Sulfate/thiosulfate import ATP-binding protein CysA (cysA) in Pseudomonas aeruginosa

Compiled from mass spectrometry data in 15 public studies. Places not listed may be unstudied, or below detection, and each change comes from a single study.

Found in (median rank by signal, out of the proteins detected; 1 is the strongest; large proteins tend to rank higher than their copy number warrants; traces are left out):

  cultured cells  #970 of 2800 (12 studies, middle half 640 to 1300)
  intracellular in epithelial cells (Pseudomonas aeruginosa with Homo sapiens)  #1200 of 4200 (1 study)
  cultured cells (Pseudomonas aeruginosa with Pseudomonas phage WCHPA-P1)  #1200 of 3400 (1 study)
  cultured cells (Pseudomonas aeruginosa with Pseudomonas phage phiKZ)  #1200 of 3000 (2 studies, 1000 to 1500)
  pellicle biofilm  #1200 of 1800 (1 study)

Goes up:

  carbenicillin (4 h) vs untreated 4 h control [Pseudomonas aeruginosa clinical isolate LESB58 grown in cation-adjusted Mueller-Hinton broth]: 1.7-fold (n=4)
  nutrient-replete growth vs 48 h nitrogen starvation [Pseudomonas aeruginosa UCBPP-PA14 cells in MOPS minimal medium]: 3.3-fold (n=4)

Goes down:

  10 µM D3 vs DMSO [Pseudomonas aeruginosa PAO1 cells]: 2-fold (n=4)